== Homo sapiens DMAC1, Distal membrane-arm assembly complex protein 1 ==

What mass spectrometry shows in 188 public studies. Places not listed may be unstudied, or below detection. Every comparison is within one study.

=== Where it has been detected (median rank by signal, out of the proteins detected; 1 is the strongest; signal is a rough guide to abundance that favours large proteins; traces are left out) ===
jejunal enteroids [no. 970 of 6700 (1 study)]
jejunal mucosa [no. 1100 of 6400 (1 study)]
skeletal muscle fibers [no. 610 of 1800 (3 studies, 580 to 1800)]
germinal vesicle oocytes [no. 1200 of 6000 (1 study)]
left ventricle myocardium [no. 870 of 2700 (2 studies, 640 to 1100)]
pluripotent stem cells [no. 1300 of 5600 (1 study)]
iPSC-derived cardiomyocytes [no. 1400 of 6000 (3 studies, 1000 to 4100)]
A549-ACE2 cells (Homo sapiens with Severe acute respiratory syndrome-related coronavirus) [no. 1400 of 5700 (1 study)]
iPSC-derived macrophages [no. 1800 of 7200 (2 studies, 1300 to 2200)]
left ventricle [no. 1800 of 6200 (3 studies, 440 to 3800)]
right atrial appendage [no. 1500 of 3900 (1 study)]
blastocyst [no. 1800 of 5800 (1 study)]
OV231 cells [no. 2000 of 7200 (1 study)]
neuroblastoma cells [no. 970 of 1600 (1 study)]
DLD-1 cells [no. 2400 of 8900 (3 studies, 2100 to 6200)]
SW1463 cells [no. 2300 of 8600 (1 study)]
skeletal muscle [no. 1800 of 4400 (4 studies, 730 to 3600)]
HMC3 cells [no. 2500 of 8200 (1 study)]
jejunal enterocytes [no. 2300 of 6200 (1 study)]
prostate tumor orthograft (Homo sapiens with Mus musculus) [no. 1500 of 2700 (1 study)]
cultured adipocytes [no. 2300 of 6000 (1 study)]
heart [no. 2000 of 4300 (2 studies, 1700 to 2200)]
OVCAR-8 cells [no. 2300 of 6000 (1 study)]
granulosa cells [no. 2000 of 4600 (3 studies, 1900 to 2200)]
NIH:OVCAR-3 cells [no. 2200 of 4900 (1 study)]
induced pluripotent stem cells [no. 2700 of 7800 (6 studies, 2100 to 6500)]
RPE-1 cells [no. 2100 of 4600 (1 study)]
A549-ACE2 cells [no. 2300 of 5400 (2 studies, 1100 to 3500)]
Panc 10.05 cells [no. 2300 of 5500 (1 study)]
LS1034 cells [no. 2800 of 7900 (1 study)]
heart left ventricle [no. 2600 of 6800 (2 studies, 1000 to 4200)]
cholangiocytes [no. 2800 of 7500 (1 study)]
iPSC-derived cardiomyocyte differentiation culture [no. 2100 of 4400 (1 study)]
A549-ACE2 cells (Homo sapiens with Severe acute respiratory syndrome coronavirus 2) [no. 2400 of 5400 (2 studies, 1300 to 3500)]
leukemic stem/progenitor cells [no. 3000 of 7800 (1 study)]
NB4 cells [no. 2600 of 6000 (1 study)]
ES-2 cells [no. 2400 of 4800 (1 study)]
colon mucosa [no. 2400 of 4900 (1 study)]
monocyte-derived macrophages [no. 2500 of 5100 (2 studies, 1500 to 3500)]
HEL92.1.7 cells [no. 2700 of 5800 (1 study)]
liver [no. 2500 of 5300 (7 studies, 2200 to 4300)]
mobilized peripheral blood CD34+ cells [no. 3200 of 8300 (1 study)]
HEK293 cells [no. 3000 of 7100 (14 studies, middle half 2300 to 3600)]
soleus muscle [no. 2700 of 5800 (1 study)]
RKO cells [no. 3100 of 7400 (1 study)]
OVCAR-3 cells [no. 3400 of 8700 (2 studies, 3000 to 3800)]
MM1 cells [no. 2900 of 5900 (3 studies, 2400 to 3600)]
Jurkat cells [no. 3500 of 8400 (3 studies, 2500 to 3700)]
JHOC-5 cells [no. 2700 of 5100 (1 study)]
sperm [no. 3200 of 6800 (2 studies, 1800 to 4500)]
ML-2 cells [no. 2900 of 5800 (1 study)]
KURAMOCHI cells [no. 2700 of 5100 (1 study)]
A2780 cells [no. 3100 of 6300 (2 studies, 2900 to 3300)]
NCI-H660 cells [no. 3800 of 9500 (1 study)]
TT cells [no. 3500 of 8100 (1 study)]
Caco-2 cells [no. 2800 of 5200 (1 study)]
head and neck squamous cell carcinoma tumor [no. 3800 of 9200 (1 study)]
A549 cells (Homo sapiens with Severe acute respiratory syndrome coronavirus 2) [no. 2400 of 3600 (1 study)]
OCI-AML2 cells [no. 3100 of 6100 (1 study)]
OCI-AML3 cells [no. 3100 of 6000 (1 study)]
U2OS cells [no. 3600 of 8100 (2 studies, 2900 to 4300)]
iPSC-derived cardiac cells [no. 3300 of 6800 (1 study)]
HepG2 cells [no. 3300 of 6600 (8 studies, middle half 2900 to 4000)]
MOLM-13 cells [no. 3500 of 7600 (2 studies, 3400 to 3600)]
SH-SY5Y cells [no. 3800 of 8600 (2 studies, 3100 to 4500)]
hepatocytes [no. 2800 of 4800 (4 studies, 1500 to 3000)]
SIG-M5 cells [no. 3200 of 5800 (1 study)]
OVSAHO cells [no. 2900 of 5000 (1 study)]
MV4-11 cells [no. 3200 of 6000 (3 studies, 1700 to 4100)]
CD4+ T cells [no. 3700 of 7700 (2 studies, 2400 to 5100)]
SET-2 cells [no. 3300 of 5900 (1 study)]
ovarian tumor [no. 3900 of 8100 (2 studies, 3000 to 4900)]
HEK293T cells [no. 3800 of 7400 (9 studies, middle half 2800 to 4600)]
MIA PaCa-2 cells [no. 3600 of 6800 (3 studies, 2600 to 4400)]
A549 cells [no. 3800 of 7300 (7 studies, 1900 to 5000)]
LS174T cells [no. 3500 of 6000 (1 study)]
PLB-985 cells [no. 3500 of 5900 (1 study)]
T-REx-293 cells [no. 4300 of 8900 (1 study)]
iPSC-derived neurons [no. 3800 of 6900 (3 studies, 3600 to 3800)]
Mono-Mac-6 cells [no. 3500 of 6000 (1 study)]
KG-1a cells [no. 3500 of 6000 (1 study)]
RS4;11 cells [no. 3500 of 5800 (1 study)]
SKM-1 cells [no. 3600 of 6000 (1 study)]
colorectal tumor [no. 4100 of 8000 (2 studies, 4000 to 4200)]
tumor pericytes [no. 3500 of 5600 (1 study)]
embryonic stem cells [no. 4000 of 7200 (3 studies, 1900 to 5300)]
OCI-AML5 cells [no. 3700 of 5900 (1 study)]
cultured cancer cells [no. 4400 of 8300 (1 study)]
KYSE-270 cells [no. 4400 of 8300 (1 study)]
RCC4 cells [no. 3800 of 6300 (1 study)]
enteroids [no. 3900 of 6300 (1 study)]
AML cells [no. 3800 of 6000 (1 study)]
SU.86.86 cells [no. 4400 of 7900 (1 study)]
MDA-MB-231 cells [no. 4300 of 7500 (2 studies, 3800 to 4800)]
HL-60 cells [no. 3800 of 5700 (1 study)]
U-87 MG cells [no. 4300 of 7400 (1 study)]
KG-1 cells [no. 3900 of 6000 (1 study)]
myocardium [no. 4000 of 6000 (1 study)]
Huh7 cells [no. 4600 of 8200 (5 studies, 3100 to 7100)]
HaCaT cells [no. 4900 of 9000 (2 studies, 4400 to 5400)]
H1299 cells [no. 4500 of 7500 (2 studies, 4200 to 4700)]
SD-1 cells [no. 3900 of 5700 (1 study)]
glioma stem cells [no. 4800 of 8500 (2 studies, 4700 to 4900)]
K562 cells [no. 4600 of 8100 (2 studies, 4300 to 5000)]
synovial fibroblasts [no. 4000 of 6000 (1 study)]
MM6 cells [no. 4000 of 5900 (1 study)]
MCF7 cells [no. 4700 of 8100 (2 studies, 4700 to 4800)]
fibroblasts [no. 4600 of 7600 (1 study)]
liver sinusoidal endothelial cells [no. 4400 of 6800 (1 study)]
HCT116 cells [no. 4200 of 6000 (3 studies, 2400 to 4300)]
GAMG cells [no. 4800 of 7400 (1 study)]
IMR-90 cells [no. 5100 of 8100 (1 study)]
AsPC-1 cells [no. 4700 of 6700 (1 study)]
SW480 cells [no. 5400 of 8800 (2 studies, 4700 to 6100)]
1321N1 cells [no. 6100 of 11000 (1 study)]
foreskin fibroblasts [no. 5600 of 8800 (1 study)]
LS180 cells [no. 6300 of 11000 (1 study)]
HEK293 Flp-In cells [no. 5600 of 8400 (1 study)]
Flp-In T-REx 293 cells [no. 5600 of 8300 (1 study)]
OPM-2 cells [no. 5600 of 8100 (1 study)]
HT-29 cells [no. 6100 of 9400 (2 studies, 5800 to 6400)]
lentoid bodies [no. 6000 of 8700 (1 study)]
embryoid bodies [no. 6600 of 9500 (1 study)]
SK-MEL-28 cells [no. 7300 of 11000 (1 study)]

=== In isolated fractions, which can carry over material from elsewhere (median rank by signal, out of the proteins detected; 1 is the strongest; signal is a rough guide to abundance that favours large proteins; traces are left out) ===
neuroblastoma xenograft, plasma membrane [no. 290 of 4500 (1 study)]
induced pluripotent stem cells, mitochondria-enriched membranes [no. 620 of 3300 (1 study)]
HCT116 cells, mitochondria [no. 650 of 2700 (1 study)]
SHEP21N cells, membranes [no. 740 of 3200 (1 study)]
HEK293T cells, mitochondria [no. 690 of 2800 (2 studies, 590 to 790)]
SK-N-BE(2)-C cells, plasma membrane [no. 1300 of 4900 (1 study)]

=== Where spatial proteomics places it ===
mitochondrion [HEK293 cells, SGBS adipocytes]
endoplasmic reticulum (UniProt gives mitochondrion) [iNeurons]

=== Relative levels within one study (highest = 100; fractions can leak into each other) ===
MCF7 cells 100, HCC1954 cells 85, LCC2 cells 82, SK-BR-3 cells 80, down to HCC1187 cells 46
SUM149PT cells 100, CAL-51 cells 57, MCF7 cells 49, HCC38 cells 38, down to HCC1419 cells 22
HCC2157 cells 100, BT-549 cells 66, HCC1599 cells 56, MDA-MB-468 cells 48, down to MDA-MB-231 cells 31
NB4 cells 100, HEL92.1.7 cells 95, ML-2 cells 81, OCI-AML3 cells 79, down to THP-1 cells 20
KARPAS-45 cells 100, A3 cells 98, COG-LL-317 cells 93, BE-13 cells 86, down to NALL-1 cells 13
TT cells 100, KYSE-270 cells 54, SU.86.86 cells 54, COR-L24 cells 7
CAL-33 cells 100, Jurkat cells 69, HEK293T cells 37, SK-N-AS cells 13
HuH-6 cells 100, SNU-182 cells 77, HepG2 cells 70, HLE cells 60, down to PH5CH hepatocytes 10
Panc 10.05 cells 100, HPAC cells 23, AsPC-1 cells 21, SW1990 cells 10, down to PANC-1 cells 2
Huh-6 cells 100, SNU-182 cells 76, HepG2 cells 70, HLE cells 60, down to PH5CH cells 10
NIH:OVCAR-3 cells 100, ES-2 cells 84, JHOC-5 cells 69, KURAMOCHI cells 69, down to SK-OV-3 cells 5
NOMO-1 cells 100, MOLM-16 cells 53, K562 cells 24
fractions of MDA-MB-231 cells: blebbisomes 100, motile vesicles 82, small extracellular vesicles 4

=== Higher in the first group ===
riboflavin-deficient vs 1 µM riboflavin medium, 144 h, in human A375 melanoma cells: 1.8x (n=5)
rosiglitazone vs solvent control, in adipocytes differentiated in culture from stromal vascular fraction cells of human subcutaneous adipose tissue: 4.6x (n=7)
CB039 (24 h) vs DMSO, in human HCT-116 colon cancer cells: 2.1x (n=4)
CB093 (24 h) vs DMSO, in human HCT-116 colon cancer cells: 2.1x (n=4)
indisulam (24 h) vs DMSO, in human HCT116 cells: 1.5x (n=6)
YME1L siRNA vs control siRNA, in Tim8b knockout, in mitochondria isolated from human HEK293 cells: 1.6x (n=3)
chronic heat stress 39 °C for 1 day vs 37 °C, wild type, in human HEK293T cells: 2.7x (n=3)
chronic heat stress 39 °C for 4 days vs 37 °C, wild type, in human HEK293T cells: 2.9x (n=3)
FOXRED1 knockout vs wild type, in human HEK293T cells: 2.2x (n=3)
NDUFA8 knockout vs wild type, in human HEK293T cells: 1.6x (n=3)
NDUFAF4 knockout vs wild type, in human HEK293T cells: 1.5x (n=3)
NDUFB3 knockout vs wild type, in human HEK293T cells: 1.6x (n=3); this study has 2 more such comparisons
HCMV infection (72 h) vs mock, in wild-type cells, in human HFF-1 foreskin fibroblasts: 2.1x (n=4)
HCMV infection (72 h) vs mock, in ZAP knockout cells, in human HFF-1 foreskin fibroblasts: quantified only in KO HCMV 72h (n=4)
Torin2 (24 h) vs DMSO, in human HMC3 microglial cells: 2.5x (n=3)
passage 0 vs day 17 of differentiation, in human induced pluripotent stem cells differentiated into keratinocytes in culture: 1.9x (n=5)
long-term estrogen-deprived (LTED) cells in their own estrogen-free medium vs parental cells in normal medium, in human MCF7 breast cancer cells: 1.5x (n=3)
tamoxifen-resistant (TAMR) cells with 4-hydroxytamoxifen vs parental cells in normal medium, in human MCF7 breast cancer cells: 1.8x (n=3)
long-term estrogen deprivation vs parental regular medium, in human MCF7 breast cancer cells: 2x (n=3)
radioresistant vs parental (radiosensitive), in human MDA-MB-231 triple-negative breast cancer cells: 1.9x (n=3)
rosiglitazone vs DMSO (8 days), in in vitro differentiated human SGBS adipocytes: 2x (n=3)
PMA-differentiated M0 macrophages vs undifferentiated THP-1 monocytes, in PMA-differentiated human THP-1 macrophages vs human THP-1 cells: 2.5x (n=3)

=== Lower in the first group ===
gefitinib (48 h) vs untreated, both with control siRNA, in human A431 epidermoid carcinoma cells: 1.5x (n=3)
gefitinib (48 h) vs untreated, both with BCL6 siRNA, in human A431 epidermoid carcinoma cells: 1.4x (n=3)
SARS-CoV-2 infection (24 h) vs mock, in human A549-ACE2 cells: 1.7x (n=4)
tubercidin vs DMSO, SARS-CoV-2 infected, in human A549-ACE2 cells: 1.5x (n=4)
doxycycline-induced EWSR1-FLI1 knockdown vs untreated, in human A673 Ewing sarcoma cells with doxycycline-inducible EWSR1-FLI1 shRNA: 1.8x (n=3)
ancestral SARS-CoV-2 (3 days) vs UV-inactivated ancestral virus, in human Calu-3 lung adenocarcinoma cells: 1.3x (n=3)
doxycycline-induced EWSR1-FLI1 knockdown vs untreated, in human CHLA-10 Ewing sarcoma cells with doxycycline-inducible EWSR1-FLI1 shRNA: 1.7x (n=3)
polychromatophilic stage vs late basophilic stage, in FACS-sorted erythroid cells from in vitro differentiation of human CD34+ hematopoietic stem and progenitor cells: 1.6x (n=4)
orthochromatic stage vs polychromatophilic stage, in FACS-sorted erythroid cells from in vitro differentiation of human CD34+ hematopoietic stem and progenitor cells: 3.4x (n=4)
doxycycline-induced EWSR1-FLI1 knockdown vs untreated, in human EW-22 Ewing sarcoma cells with doxycycline-inducible EWSR1-FLI1 shRNA: 1.6x (n=3)
doxycycline-induced EWSR1-ERG knockdown vs untreated, in human EW-3 Ewing sarcoma cells with doxycycline-inducible EWSR1-ERG shRNA: 1.7x (n=3)
doxycycline-induced EWSR1-FLI1 knockdown vs untreated, in human EW-7 Ewing sarcoma cells with doxycycline-inducible EWSR1-FLI1 shRNA: 1.8x (n=3)
5 µM FRB44 vs untreated, in patient-derived GNS166 glioma stem cells cultured as adherent neural stem cell cultures: 1.6x (n=4)
COX6B1 knockout vs wild type, in human HEK293 cells: 1.7x (n=3)
doxycycline-induced SPG7 E409Q vs uninduced (DMSO), in human HEK cells with inducible His-tagged SPG7: 2.7x (n=5)
chronic heat stress 39 °C for 1 day vs 37 °C, Hsp90α knockout, in human HEK293T cells: 1.6x (n=3)
chronic heat stress 39 °C for 4 days vs 37 °C, Hsp90α knockout, in human HEK293T cells: 1.6x (n=3)
DMAC1 knockout vs wild type, in human HEK293T cells: quantified only in wild type (n=3)
diclofenac vs DMSO vehicle, in human HepG2 hepatoma cells: 1.5x (n=3)
day 1 vs day 0 of neuronal differentiation, in H9 human embryonic stem cells differentiating into induced neurons by NGN2 induction: 1.4x (n=2)
day 2 vs day 0 of neuronal differentiation, in H9 human embryonic stem cells differentiating into induced neurons by NGN2 induction: 2x (n=2)
day 6 vs day 0 of neuronal differentiation, in H9 human embryonic stem cells differentiating into induced neurons by NGN2 induction: 1.6x (n=2)
day 8 vs day 0 of neuronal differentiation, in H9 human embryonic stem cells differentiating into induced neurons by NGN2 induction: 1.7x (n=2); this study has 2 more such comparisons
day 7 of neuronal induction vs undifferentiated iPSCs, in human iPSC-derived cells carrying doxycycline-inducible NGN2, cultured feeder-free: 2.2x (n=3)
day 14 of neuronal induction vs undifferentiated iPSCs, in human iPSC-derived cells carrying doxycycline-inducible NGN2, cultured feeder-free: 2x (n=3)
day 17 of differentiation vs day 0, in human induced pluripotent stem cells differentiated into keratinocytes in culture: 1.9x (n=5)
day 3 of neuronal differentiation vs undifferentiated iPSCs, in human KOLF2.1J iPSCs differentiated into neurons in culture: 2.6x (n=5)
day 7 of neuronal differentiation vs undifferentiated iPSCs, in human KOLF2.1J iPSCs differentiated into neurons in culture: 3.3x (n=5)
day 10 of neuronal differentiation vs undifferentiated iPSCs, in human KOLF2.1J iPSCs differentiated into neurons in culture: 3.2x (n=5)
day 14 of neuronal differentiation vs undifferentiated iPSCs, in human KOLF2.1J iPSCs differentiated into neurons in culture: 3.5x (n=5); this study has 2 more such comparisons
10 nM R1881 vs ethanol vehicle, in human LNCaP cells grown in charcoal-stripped serum medium: 1.8x (n=3)
doxycycline-induced EWSR1-FLI1 knockdown vs untreated, in human MHH-ES-1 Ewing sarcoma cells with doxycycline-inducible EWSR1-FLI1 shRNA: 3.2x (n=3)
IFN-γ (48 h) vs no IFN-γ, both with negative control siRNA, in human NCI-H1944 lung adenocarcinoma cells: 1.6x (n=3)
wheldone (1 µM, 24 h) vs DMSO, in human OV231 ovarian cancer cells: 1.5x (n=3)
doxycycline-induced EWSR1-FLI1 knockdown vs untreated, in human RD-ES Ewing sarcoma cells with doxycycline-inducible EWSR1-FLI1 shRNA: 2.9x (n=3)
10 µM TBBPA vs DMSO (4 days), in in vitro differentiated human SGBS adipocytes: 2.1x (n=4)
10 µM TBBPS vs DMSO (4 days), in in vitro differentiated human SGBS adipocytes: 1.7x (n=4)
10 µM TCBPA vs DMSO (4 days), in in vitro differentiated human SGBS adipocytes: 2.1x (n=4)
10 µM TCBPS vs DMSO (4 days), in in vitro differentiated human SGBS adipocytes: 1.7x (n=4)
50 nM IMP1088 for 18 h vs DMSO, in membrane protein fraction (Triton X-114 detergent phase) of human SHEP21N neuroblastoma cells: 2.2x (n=3)

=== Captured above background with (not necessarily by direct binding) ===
AFG3L2-His pull-down vs cells without His-tagged bait, in anti-His pull-downs from human HEK293T Flp-In T-REx cells after DSP cross-linking and digitonin lysis: 11x (n=4)
AFG3L2 E408Q-His pull-down vs cells without His-tagged bait, in anti-His pull-downs from human HEK293T Flp-In T-REx cells after DSP cross-linking and digitonin lysis: 7x (n=4)
NDP52 IP vs control IP, both irradiated, in human Group 3 medulloblastoma cells: 2.2x (n=3)

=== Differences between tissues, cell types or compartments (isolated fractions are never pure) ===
membrane/organelle fraction vs cytosol, resting cells, in Homo sapiens CD4+ T cells: 3.5x higher (n=3)
immortalized HCMEC/D3 cells vs primary HBMVEC, in Homo sapiens: 2.3x higher (n=3)
HepG2 cells vs PH5CH hepatocytes, in Homo sapiens: 5.9x higher (n=3)
KURAMOCHI vs CAOV3 cells, in Homo sapiens: 3.1x higher (n=6)
liver sinusoidal endothelial cells vs hepatocytes, in Homo sapiens: 3.2x lower (n=3)
MoVes vs small EVs, in extracellular vesicles from human MDA-MB-231 breast cancer cells: 21x higher (n=3)
nucleus vs whole cell input, in human neural stem cells: 1.9x lower (n=4)
nucleus vs cytosol, in human neural stem cells: 1.7x lower (n=4)

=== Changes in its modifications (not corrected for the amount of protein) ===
T31 phosphorylation (Q96GE9): cisplatin for 24 h vs untreated, V5-CT45 cells, in human OVCAR5 ovarian cancer cells: quantified only in CT45 cisplatin 24h (n=4)